## Cold agitated versus room-temperature storage of human platelet concentrates: small molecules at day 2

Pooled human buffy-coat platelet concentrates in plasma were split into matched units. One unit was kept at 4 °C with agitation and its partner at the standard 22 °C with agitation. After two days, whole-concentrate extracts (platelets plus plasma) were compared by liquid chromatography–mass spectrometry in positive ion mode.

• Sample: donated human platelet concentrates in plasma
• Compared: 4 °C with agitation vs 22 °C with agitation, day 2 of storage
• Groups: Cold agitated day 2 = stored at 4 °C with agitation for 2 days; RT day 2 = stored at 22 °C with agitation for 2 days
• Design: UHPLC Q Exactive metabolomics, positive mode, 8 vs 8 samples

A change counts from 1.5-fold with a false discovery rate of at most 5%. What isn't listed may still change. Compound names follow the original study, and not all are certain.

Of 92 compounds compared, 1 was higher and 1 lower in “Cold agitated day 2” than in “RT day 2”.

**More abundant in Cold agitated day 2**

| metabolite | fold change | replicates agreeing |
| --- | --- | --- |
| IMP | 2.6x | 8/8 |

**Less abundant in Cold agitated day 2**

| name | fold change | replicates agreeing |
| --- | --- | --- |
| Indoxyl | 1.7x | 8/8 |

At this early point IMP is higher in the cold and indoxyl is lower. The measured material includes the plasma, so differences reflect the suspension as a whole as well as the platelets.